## Heavy versus small extracellular vesicles from human DiFi colorectal cancer cells in a hollow-fiber bioreactor [1-127 of 255]

Extracellular vesicles released by DiFi colorectal cancer cells, which were grown in a 3D hollow-fiber bioreactor, were separated by iodixanol density gradient ultracentrifugation. The denser vesicle fraction is compared here with the lighter small-vesicle fraction. The two differ in density and are thought to differ in origin and cargo.

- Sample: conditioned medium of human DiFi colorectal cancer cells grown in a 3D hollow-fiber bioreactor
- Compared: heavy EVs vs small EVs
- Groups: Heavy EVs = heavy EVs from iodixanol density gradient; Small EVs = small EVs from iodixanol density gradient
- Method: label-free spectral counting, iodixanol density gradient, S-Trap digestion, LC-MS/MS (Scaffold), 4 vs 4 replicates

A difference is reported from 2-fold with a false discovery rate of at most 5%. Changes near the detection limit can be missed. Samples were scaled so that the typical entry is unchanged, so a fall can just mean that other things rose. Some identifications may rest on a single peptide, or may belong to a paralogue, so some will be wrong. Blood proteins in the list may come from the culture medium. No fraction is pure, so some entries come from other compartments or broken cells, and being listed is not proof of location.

Of 2883 proteins compared, 85 were higher and 170 lower in “Heavy EVs” than in “Small EVs”.

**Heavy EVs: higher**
{"Symbol": "HSPG2", "Accession": "P98160", "Name": "Basement membrane-specific heparan sulfate proteoglycan core protein", "Fold": "140×", "Replicates agreeing": "4/4"}
{"Symbol": "OLFM4", "Accession": "Q6UX06", "Name": "Olfactomedin-4", "Fold": "95×", "Replicates agreeing": "4/4"}
{"Symbol": "H2AC11", "Accession": "P0C0S8", "Name": "Histone H2A type 1", "Fold": "91×", "Replicates agreeing": "4/4"}
{"Symbol": "LAMB1", "Accession": "P07942", "Name": "Laminin subunit beta-1", "Fold": "76×", "Replicates agreeing": "4/4"}
{"Symbol": "LAMA5", "Accession": "O15230", "Name": "Laminin subunit alpha-5", "Fold": "76×", "Replicates agreeing": "4/4"}
{"Symbol": "H4C1", "Accession": "P62805", "Name": "Histone H4", "Fold": "75×", "Replicates agreeing": "4/4"}
{"Symbol": "H2BC4", "Accession": "P62807", "Name": "Histone H2B type 1-C/E/F/G/I", "Fold": "63×", "Replicates agreeing": "4/4"}
{"Symbol": "MACROH2A1", "Accession": "O75367", "Name": "Core histone macro-H2A.1", "Fold": "59×", "Replicates agreeing": "4/4"}
{"Symbol": "PSMB5", "Accession": "P28074", "Name": "Proteasome subunit beta type-5", "Fold": "57×", "Replicates agreeing": "4/4"}
{"Symbol": "H2BC21", "Accession": "Q16778", "Name": "Histone H2B type 2-E", "Fold": "56×", "Replicates agreeing": "4/4"}
{"Symbol": "LGALS3BP", "Accession": "Q08380", "Name": "Galectin-3-binding protein", "Fold": "55×", "Replicates agreeing": "4/4"}
{"Symbol": "PSMB4", "Accession": "P28070", "Name": "Proteasome subunit beta type-4", "Fold": "54×", "Replicates agreeing": "4/4"}
{"Symbol": "PSMB3", "Accession": "P49720", "Name": "Proteasome subunit beta type-3", "Fold": "31×", "Replicates agreeing": "4/4"}
{"Symbol": "PSMB7", "Accession": "Q99436", "Name": "Proteasome subunit beta type-7", "Fold": "31×", "Replicates agreeing": "4/4"}
{"Symbol": "PSMA1", "Accession": "P25786", "Name": "Proteasome subunit alpha type-1", "Fold": "30×", "Replicates agreeing": "4/4"}
{"Symbol": "PSMA2", "Accession": "P25787", "Name": "Proteasome subunit alpha type-2", "Fold": "30×", "Replicates agreeing": "4/4"}
{"Symbol": "PSMA3", "Accession": "P25788", "Name": "Proteasome subunit alpha type-3", "Fold": "24×", "Replicates agreeing": "4/4"}
{"Symbol": "AGRN", "Accession": "O00468", "Name": "Agrin", "Fold": "24×", "Replicates agreeing": "4/4"}
{"Symbol": "PSMA7", "Accession": "O14818", "Name": "Proteasome subunit alpha type-7", "Fold": "24×", "Replicates agreeing": "4/4"}
{"Symbol": "PSMA5", "Accession": "P28066", "Name": "Proteasome subunit alpha type-5", "Fold": "23×", "Replicates agreeing": "4/4"}
{"Symbol": "GUSB", "Accession": "P08236", "Name": "Beta-glucuronidase", "Fold": "22×", "Replicates agreeing": "4/4"}
{"Symbol": "PSMB8", "Accession": "P28062", "Name": "Proteasome subunit beta type-8", "Fold": "22×", "Replicates agreeing": "4/4"}
{"Symbol": "PSMB1", "Accession": "P20618", "Name": "Proteasome subunit beta type-1", "Fold": "19×", "Replicates agreeing": "4/4"}
{"Symbol": "PSMA4", "Accession": "P25789", "Name": "Proteasome subunit alpha type-4", "Fold": "19×", "Replicates agreeing": "4/4"}
{"Symbol": "H3-3A", "Accession": "P84243", "Name": "Histone H3.3", "Fold": "18×", "Replicates agreeing": "4/4"}
{"Symbol": "H3C15", "Accession": "Q71DI3", "Name": "Histone H3.2", "Fold": "17×", "Replicates agreeing": "4/4"}
{"Symbol": "PSMA6", "Accession": "P60900", "Name": "Proteasome subunit alpha type-6", "Fold": "17×", "Replicates agreeing": "4/4"}
{"Symbol": "APEH", "Accession": "P13798", "Name": "Acylamino-acid-releasing enzyme", "Fold": "16×", "Replicates agreeing": "4/4"}
{"Symbol": "TGFBI", "Accession": "Q15582", "Name": "Transforming growth factor-beta-induced protein ig-h3", "Fold": "16×", "Replicates agreeing": "4/4"}
{"Symbol": "LRP1", "Accession": "Q07954", "Name": "Prolow-density lipoprotein receptor-related protein 1", "Fold": "15×", "Replicates agreeing": "4/4"}
{"Symbol": "TINAGL1", "Accession": "Q9GZM7", "Name": "Tubulointerstitial nephritis antigen-like", "Fold": "14×", "Replicates agreeing": "4/4"}
{"Symbol": "GOT2", "Accession": "P00505", "Name": "Aspartate aminotransferase, mitochondrial", "Fold": "13×", "Replicates agreeing": "4/4"}
{"Symbol": "HEXB", "Accession": "P07686", "Name": "Beta-hexosaminidase subunit beta", "Fold": "12×", "Replicates agreeing": "4/4"}
{"Symbol": "QSOX1", "Accession": "O00391", "Name": "Sulfhydryl oxidase 1", "Fold": "11×", "Replicates agreeing": "4/4"}
{"Symbol": "PSMB6", "Accession": "P28072", "Name": "Proteasome subunit beta type-6", "Fold": "11×", "Replicates agreeing": "4/4"}
{"Symbol": "CTSD", "Accession": "P07339", "Name": "Cathepsin D", "Fold": "9.6×", "Replicates agreeing": "4/4"}

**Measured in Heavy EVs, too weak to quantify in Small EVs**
{"Symbol": "H2BC12", "Accession": "O60814", "Protein": "Histone H2B type 1-K", "Replicates detected": "4/4"}
{"Symbol": "LAMC1", "Accession": "P11047", "Protein": "Laminin subunit gamma-1", "Replicates detected": "4/4"}
{"Symbol": "H2AC6", "Accession": "Q93077", "Protein": "Histone H2A type 1-C", "Replicates detected": "4/4"}
{"Symbol": "MACROH2A2", "Accession": "Q9P0M6", "Protein": "Core histone macro-H2A.2", "Replicates detected": "4/4"}
{"Symbol": "MEP1A", "Accession": "Q16819", "Protein": "Meprin A subunit alpha", "Replicates detected": "4/4"}
{"Symbol": "FCGBP", "Accession": "Q9Y6R7", "Protein": "IgGFc-binding protein", "Replicates detected": "4/4"}
{"Symbol": "PSMB2", "Accession": "P49721", "Protein": "Proteasome subunit beta type-2", "Replicates detected": "4/4"}
{"Symbol": "SPTBN1", "Accession": "Q01082", "Protein": "Spectrin beta chain, non-erythrocytic 1", "Replicates detected": "4/4"}
{"Symbol": "CKMT1A", "Accession": "P12532", "Protein": "Creatine kinase U-type, mitochondrial", "Replicates detected": "4/4"}
{"Symbol": "SSBP1", "Accession": "Q04837", "Protein": "Single-stranded DNA-binding protein, mitochondrial", "Replicates detected": "4/4"}
{"Symbol": "LAMA3", "Accession": "Q16787", "Protein": "Laminin subunit alpha-3", "Replicates detected": "4/4"}
{"Symbol": "BANF1", "Accession": "O75531", "Protein": "Barrier-to-autointegration factor", "Replicates detected": "4/4"}
{"Symbol": "PLBD1", "Accession": "Q6P4A8", "Protein": "Phospholipase B-like 1", "Replicates detected": "4/4"}
{"Symbol": "SNRPD1", "Accession": "P62314", "Protein": "Small nuclear ribonucleoprotein Sm D1", "Replicates detected": "4/4"}
{"Symbol": "SUB1", "Accession": "P53999", "Protein": "Activated RNA polymerase II transcriptional coactivator p15", "Replicates detected": "4/4"}
{"Symbol": "H3-7", "Accession": "Q5TEC6", "Protein": "Histone H3-7", "Replicates detected": "4/4"}
{"Symbol": "CAT", "Accession": "P04040", "Protein": "Catalase", "Replicates detected": "4/4"}
{"Symbol": "FN1", "Accession": "P02751", "Protein": "Fibronectin", "Replicates detected": "4/4"}
{"Symbol": "NAGLU", "Accession": "P54802", "Protein": "Alpha-N-acetylglucosaminidase", "Replicates detected": "4/4"}

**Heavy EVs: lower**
{"Gene": "TJP2", "Accession": "Q9UDY2", "Protein name": "Tight junction protein 2", "Fold": "26×", "Replicates agreeing": "4/4"}
{"Gene": "SCRIB", "Accession": "Q14160", "Protein name": "Protein scribble homolog", "Fold": "25×", "Replicates agreeing": "4/4"}
{"Gene": "SH3BP4", "Accession": "Q9P0V3", "Protein name": "SH3 domain-binding protein 4", "Fold": "24×", "Replicates agreeing": "4/4"}
{"Gene": "PKP3", "Accession": "Q9Y446", "Protein name": "Plakophilin-3", "Fold": "23×", "Replicates agreeing": "4/4"}
{"Gene": "DMD", "Accession": "P11532", "Protein name": "Dystrophin", "Fold": "22×", "Replicates agreeing": "4/4"}
{"Gene": "FERMT1", "Accession": "Q9BQL6", "Protein name": "Fermitin family homolog 1", "Fold": "22×", "Replicates agreeing": "4/4"}
{"Gene": "TUBB4B", "Accession": "P68371", "Protein name": "Tubulin beta-4B chain", "Fold": "19×", "Replicates agreeing": "4/4"}
{"Gene": "EHD1", "Accession": "Q9H4M9", "Protein name": "EH domain-containing protein 1", "Fold": "19×", "Replicates agreeing": "4/4"}
{"Gene": "RHOC", "Accession": "P08134", "Protein name": "Rho-related GTP-binding protein RhoC", "Fold": "18×", "Replicates agreeing": "4/4"}
{"Gene": "PPP1CA", "Accession": "P62136", "Protein name": "Serine/threonine-protein phosphatase PP1-alpha catalytic subunit", "Fold": "16×", "Replicates agreeing": "4/4"}
{"Gene": "CAPN7", "Accession": "Q9Y6W3", "Protein name": "Calpain-7", "Fold": "16×", "Replicates agreeing": "4/4"}
{"Gene": "SFN", "Accession": "P31947", "Protein name": "14-3-3 protein sigma", "Fold": "15×", "Replicates agreeing": "4/4"}
{"Gene": "PKP2", "Accession": "Q99959", "Protein name": "Plakophilin-2", "Fold": "14×", "Replicates agreeing": "4/4"}
{"Gene": "PKP4", "Accession": "Q99569", "Protein name": "Plakophilin-4", "Fold": "14×", "Replicates agreeing": "4/4"}
{"Gene": "EHD4", "Accession": "Q9H223", "Protein name": "EH domain-containing protein 4", "Fold": "14×", "Replicates agreeing": "4/4"}
{"Gene": "NIBAN2", "Accession": "Q96TA1", "Protein name": "Protein Niban 2", "Fold": "13×", "Replicates agreeing": "4/4"}
{"Gene": "MYO1B", "Accession": "O43795", "Protein name": "Unconventional myosin-Ib", "Fold": "13×", "Replicates agreeing": "4/4"}
{"Gene": "AFDN", "Accession": "P55196", "Protein name": "Afadin", "Fold": "13×", "Replicates agreeing": "4/4"}
{"Gene": "CTNNB1", "Accession": "P35222", "Protein name": "Catenin beta-1", "Fold": "13×", "Replicates agreeing": "4/4"}
{"Gene": "CTNND1", "Accession": "O60716", "Protein name": "Catenin delta-1", "Fold": "13×", "Replicates agreeing": "4/4"}
{"Gene": "PLCD1", "Accession": "P51178", "Protein name": "1-phosphatidylinositol 4,5-bisphosphate phosphodiesterase delta-1", "Fold": "12×", "Replicates agreeing": "4/4"}
{"Gene": "LIN7C", "Accession": "Q9NUP9", "Protein name": "Protein lin-7 homolog C", "Fold": "12×", "Replicates agreeing": "4/4"}
{"Gene": "AP2B1", "Accession": "P63010", "Protein name": "AP-2 complex subunit beta", "Fold": "12×", "Replicates agreeing": "4/4"}
{"Gene": "EPB41L1", "Accession": "Q9H4G0", "Protein name": "Band 4.1-like protein 1", "Fold": "12×", "Replicates agreeing": "4/4"}
{"Gene": "LLGL2", "Accession": "Q6P1M3", "Protein name": "LLGL scribble cell polarity complex component 2", "Fold": "11×", "Replicates agreeing": "4/4"}
{"Gene": "VCP", "Accession": "P55072", "Protein name": "Transitional endoplasmic reticulum ATPase", "Fold": "11×", "Replicates agreeing": "4/4"}
{"Gene": "CHMP5", "Accession": "Q9NZZ3", "Protein name": "Charged multivesicular body protein 5", "Fold": "11×", "Replicates agreeing": "4/4"}
{"Gene": "SEPTIN2", "Accession": "Q15019", "Protein name": "Septin-2", "Fold": "11×", "Replicates agreeing": "4/4"}
{"Gene": "ADAM17", "Accession": "P78536", "Protein name": "Disintegrin and metalloproteinase domain-containing protein 17", "Fold": "10×", "Replicates agreeing": "4/4"}
{"Gene": "STXBP3", "Accession": "O00186", "Protein name": "Syntaxin-binding protein 3", "Fold": "10×", "Replicates agreeing": "4/4"}
{"Gene": "CIB1", "Accession": "Q99828", "Protein name": "Calcium and integrin-binding protein 1", "Fold": "10×", "Replicates agreeing": "4/4"}
{"Gene": "LRRC1", "Accession": "Q9BTT6", "Protein name": "Leucine-rich repeat-containing protein 1", "Fold": "10×", "Replicates agreeing": "4/4"}
{"Gene": "IDH1", "Accession": "O75874", "Protein name": "Isocitrate dehydrogenase [NADP] cytoplasmic", "Fold": "10×", "Replicates agreeing": "4/4"}
{"Gene": "TUBA1B", "Accession": "P68363", "Protein name": "Tubulin alpha-1B chain", "Fold": "9.9×", "Replicates agreeing": "4/4"}
{"Gene": "PLCD3", "Accession": "Q8N3E9", "Protein name": "1-phosphatidylinositol 4,5-bisphosphate phosphodiesterase delta-3", "Fold": "9.8×", "Replicates agreeing": "4/4"}
{"Gene": "MYO1C", "Accession": "O00159", "Protein name": "Unconventional myosin-Ic", "Fold": "9.7×", "Replicates agreeing": "4/4"}

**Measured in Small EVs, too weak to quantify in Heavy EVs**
{"Symbol": "MYO15B", "Accession": "Q96JP2", "Protein": "Unconventional myosin-XVB", "Replicates detected": "4/4"}
{"Symbol": "FASN", "Accession": "P49327", "Protein": "Fatty acid synthase", "Replicates detected": "4/4"}
{"Symbol": "TLN1", "Accession": "Q9Y490", "Protein": "Talin-1", "Replicates detected": "4/4"}
{"Symbol": "EPS8", "Accession": "Q12929", "Protein": "Epidermal growth factor receptor kinase substrate 8", "Replicates detected": "4/4"}
{"Symbol": "TUBB", "Accession": "P07437", "Protein": "Tubulin beta chain", "Replicates detected": "4/4"}
{"Symbol": "NCKAP1", "Accession": "Q9Y2A7", "Protein": "Nck-associated protein 1", "Replicates detected": "4/4"}
{"Symbol": "PPP1CB", "Accession": "P62140", "Protein": "Serine/threonine-protein phosphatase PP1-beta catalytic subunit", "Replicates detected": "4/4"}
{"Symbol": "PPP1CC", "Accession": "P36873", "Protein": "Serine/threonine-protein phosphatase PP1-gamma catalytic subunit", "Replicates detected": "4/4"}
{"Symbol": "JAK1", "Accession": "P23458", "Protein": "Tyrosine-protein kinase JAK1", "Replicates detected": "4/4"}
{"Symbol": "DIP2A", "Accession": "Q14689", "Protein": "Disco-interacting protein 2 homolog A", "Replicates detected": "4/4"}
{"Symbol": "TUBA1A", "Accession": "Q71U36", "Protein": "Tubulin alpha-1A chain", "Replicates detected": "4/4"}
{"Symbol": "AP1B1", "Accession": "Q10567", "Protein": "AP-1 complex subunit beta-1", "Replicates detected": "4/4"}
{"Symbol": "VPS28", "Accession": "Q9UK41", "Protein": "Vacuolar protein sorting-associated protein 28 homolog", "Replicates detected": "4/4"}
{"Symbol": "PLCB3", "Accession": "Q01970", "Protein": "1-phosphatidylinositol 4,5-bisphosphate phosphodiesterase beta-3", "Replicates detected": "4/4"}
{"Symbol": "CLTC", "Accession": "Q00610", "Protein": "Clathrin heavy chain 1", "Replicates detected": "4/4"}
{"Symbol": "CDC42BPB", "Accession": "Q9Y5S2", "Protein": "Serine/threonine-protein kinase MRCK beta", "Replicates detected": "4/4"}
{"Symbol": "MST1R", "Accession": "Q04912", "Protein": "Macrophage-stimulating protein receptor", "Replicates detected": "4/4"}
{"Symbol": "DDAH1", "Accession": "O94760", "Protein": "N(G),N(G)-dimethylarginine dimethylaminohydrolase 1", "Replicates detected": "4/4"}
{"Symbol": "ACTBL2", "Accession": "Q562R1", "Protein": "Beta-actin-like protein 2", "Replicates detected": "4/4"}
{"Symbol": "ABCC1", "Accession": "P33527", "Protein": "Multidrug resistance-associated protein 1", "Replicates detected": "4/4"}
{"Symbol": "DLG3", "Accession": "Q92796", "Protein": "Disks large homolog 3", "Replicates detected": "4/4"}
{"Symbol": "MUC2", "Accession": "Q02817", "Protein": "Mucin-2", "Replicates detected": "4/4"}
{"Symbol": "PLCG1", "Accession": "P19174", "Protein": "1-phosphatidylinositol 4,5-bisphosphate phosphodiesterase gamma-1", "Replicates detected": "4/4"}
{"Symbol": "RUVBL1", "Accession": "Q9Y265", "Protein": "RuvB-like 1", "Replicates detected": "4/4"}
{"Symbol": "PTPRK", "Accession": "Q15262", "Protein": "Receptor-type tyrosine-protein phosphatase kappa", "Replicates detected": "4/4"}
{"Symbol": "CDC42BPA", "Accession": "Q5VT25", "Protein": "Serine/threonine-protein kinase MRCK alpha", "Replicates detected": "4/4"}
{"Symbol": "ATIC", "Accession": "P31939", "Protein": "Bifunctional purine biosynthesis protein ATIC", "Replicates detected": "4/4"}
{"Symbol": "PPP2R1A", "Accession": "P30153", "Protein": "Serine/threonine-protein phosphatase 2A 65 kDa regulatory subunit A alpha isoform", "Replicates detected": "4/4"}
{"Symbol": "PGAM1", "Accession": "P18669", "Protein": "Phosphoglycerate mutase 1", "Replicates detected": "4/4"}
{"Symbol": "WDR1", "Accession": "O75083", "Protein": "WD repeat-containing protein 1", "Replicates detected": "4/4"}
{"Symbol": "MPP7", "Accession": "Q5T2T1", "Protein": "MAGUK p55 subfamily member 7", "Replicates detected": "4/4"}
{"Symbol": "UGDH", "Accession": "O60701", "Protein": "UDP-glucose 6-dehydrogenase", "Replicates detected": "4/4"}
{"Symbol": "RHBDF1", "Accession": "Q96CC6", "Protein": "Inactive rhomboid protein 1", "Replicates detected": "4/4"}
{"Symbol": "PRDX6", "Accession": "P30041", "Protein": "Peroxiredoxin-6", "Replicates detected": "4/4"}
{"Symbol": "CBLB", "Accession": "Q13191", "Protein": "E3 ubiquitin-protein ligase CBL-B", "Replicates detected": "4/4"}
{"Symbol": "NEDD4L", "Accession": "Q96PU5", "Protein": "E3 ubiquitin-protein ligase NEDD4-like", "Replicates detected": "4/4"}

The heavy fraction is enriched for core histones, nearly all 20S proteasome subunits and basement-membrane proteins such as perlecan, laminins and agrin. Small vesicles instead carry more cell-junction and polarity proteins, including plakophilins 2, 3 and 4, beta-catenin, delta-catenin, SCRIB and TJP2. They also carry more ESCRT components such as CHMP5, and VPS28 is detected only in small vesicles.